**Fjoh_1779 – Porin in Flavobacterium johnsoniae**

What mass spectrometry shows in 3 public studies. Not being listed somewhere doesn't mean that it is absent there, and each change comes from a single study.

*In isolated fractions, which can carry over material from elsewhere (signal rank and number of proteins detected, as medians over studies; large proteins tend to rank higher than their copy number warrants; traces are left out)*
- cultured cells, outer membrane [no. 7 of 1800 (1 study)]
- cultured cells, membranes [no. 43 of 1700 (2 studies, 2 to 84)]
- cultured cells, soluble fraction [no. 70 of 2400 (1 study)]
- cultured cells, culture medium [no. 59 of 1200 (1 study)]

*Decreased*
- BamA depletion (aTC removed 6 h) vs BamA induced (with aTC) — membranes of Flavobacterium johnsoniae UW101 bamA depletion strain grown in CYE medium — 6.3× (n=3)